# SLC1A4 – Amino acid transporter, Equus caballus

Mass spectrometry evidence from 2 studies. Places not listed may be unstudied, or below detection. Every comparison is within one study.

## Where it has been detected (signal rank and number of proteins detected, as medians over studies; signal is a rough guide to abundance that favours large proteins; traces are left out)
superficial digital flexor tendon; no. 440 of 4600 (1 study)
deep digital flexor tendon; no. 530 of 3900 (1 study)
common digital extensor tendon; no. 1300 of 3800 (1 study)
articular cartilage; no. 1300 of 3000 (1 study)

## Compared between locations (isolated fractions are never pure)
deep digital flexor tendon vs common digital extensor tendon — Equus caballus — 3.1x higher (n=19)
superficial digital flexor tendon vs common digital extensor tendon — Equus caballus — 3.9x higher (n=19)